Title: Schizosaccharomyces pombe cgs1 cAMP-dependent protein kinase regulatory subunit

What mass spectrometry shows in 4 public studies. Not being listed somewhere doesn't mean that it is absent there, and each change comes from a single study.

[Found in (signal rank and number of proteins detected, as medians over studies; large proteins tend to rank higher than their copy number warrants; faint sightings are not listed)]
- cultured cells  #1300 of 2400 (3 studies, 780 to 1400)

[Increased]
- phosphate-free medium for 4 h vs before starvation — Schizosaccharomyces pombe whole-cell lysates — 1.7×
- phosphate-free medium for 8 h vs before starvation — Schizosaccharomyces pombe whole-cell lysates — 2.3×
- phosphate-free medium for 12 h vs before starvation — Schizosaccharomyces pombe whole-cell lysates — 2.4×
- phosphate-free medium for 24 h vs before starvation — Schizosaccharomyces pombe whole-cell lysates — 2.3×